== APLP2 Amyloid beta like protein 2, Gallus gallus ==

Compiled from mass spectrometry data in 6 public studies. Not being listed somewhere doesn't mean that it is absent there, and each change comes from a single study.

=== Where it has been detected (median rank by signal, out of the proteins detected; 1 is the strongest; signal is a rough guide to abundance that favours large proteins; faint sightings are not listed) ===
• brain [#1600 of 6300 (1 study)]
• DT40 cells [#2100 of 5100 (2 studies, 1900 to 2300)]
• bursa of Fabricius (Gallus gallus with Reticuloendotheliosis virus) [#3000 of 5600 (1 study)]
• midbrain [#3800 of 5800 (1 study)]

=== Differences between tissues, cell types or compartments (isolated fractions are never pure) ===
• migrasomes (collagen) vs cell body — Gallus gallus embryo cells — 1.6× higher (n=3)